# Metabolites identified in culture medium of mouse fecal microbiota incubated anaerobically with 13C-labelled dietary fibres

Microbes washed out of fresh fecal pellets from female mice were resuspended in culture medium and incubated anaerobically at 37 °C for 24 hours with either 13C-labelled inulin, a fermentable fructan, or 13C-labelled cellulose, a poorly fermented glucose polymer. The spent medium was then separated from the cells and its small polar molecules were profiled by hydrophilic-interaction liquid chromatography and tandem mass spectrometry. The isotope label is meant to show which metabolites the gut community makes from the added fibre.

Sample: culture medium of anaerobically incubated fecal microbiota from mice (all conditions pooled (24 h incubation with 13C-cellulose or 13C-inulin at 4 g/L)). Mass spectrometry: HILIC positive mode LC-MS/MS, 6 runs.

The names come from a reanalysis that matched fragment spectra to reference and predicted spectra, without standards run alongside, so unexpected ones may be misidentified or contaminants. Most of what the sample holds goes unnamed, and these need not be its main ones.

Metabolite	Runs seen in
12-Ketolithocholic acid	6/6
Arginine	6/6
Citrulline	6/6
Cyclo(His-Pro)	6/6
cyclo(Tyr-Pro)	6/6
Cysteine-S-sulfate	6/6
N-Acetylputrescine	6/6
Nicotinamide riboside	6/6
Spermidine	6/6
Tyrosine	6/6
Cyclo(Trp-Pro)	5/6
Phenylalanine	5/6
Tyrosyl-proline	5/6
Cystine	4/6
Glutamic acid	4/6
Methionine	4/6
Methionine sulfoxide	3/6
N6,N6,N6-Trimethyllysine	3/6
SDMA	3/6
Histidine	2/6
Proline	2/6

Several cyclic dipeptides (diketopiperazines) are present, namely cyclo(His-Pro), cyclo(Tyr-Pro) and cyclo(Trp-Pro), along with the polyamines spermidine and N-acetylputrescine, all of which bacteria are known to produce. 12-Ketolithocholic acid is a bile acid formed only after bacterial modification and may partly be carried over from the feces. Free amino acids such as arginine, tyrosine and phenylalanine may come partly from the culture medium rather than from microbial metabolism. The six runs come from only three mice, each contributing one inulin culture and one cellulose culture, so they are not six independent individuals.